Atp/gtp-binding protein (CD630_01140) in Clostridioides difficile

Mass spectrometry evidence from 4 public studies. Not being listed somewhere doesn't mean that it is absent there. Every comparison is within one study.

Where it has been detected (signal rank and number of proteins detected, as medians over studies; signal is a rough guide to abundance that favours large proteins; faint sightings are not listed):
cultured cells (Clostridioides difficile with Agathobacter rectalis)  #440 of 1700 (1 study)
cultured cells  #500 of 1600 (3 studies, 250 to 540)

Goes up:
spores vs vegetative cells, in spores of Clostridioides difficile 630 vs vegetative cells of Clostridioides difficile 630 grown in culture: 2.4-fold (n=3)

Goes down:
co-culture with Agathobacter rectalis vs mono-culture, in Clostridioides difficile 630 grown anaerobically in mGAM medium: 2.1-fold (n=4)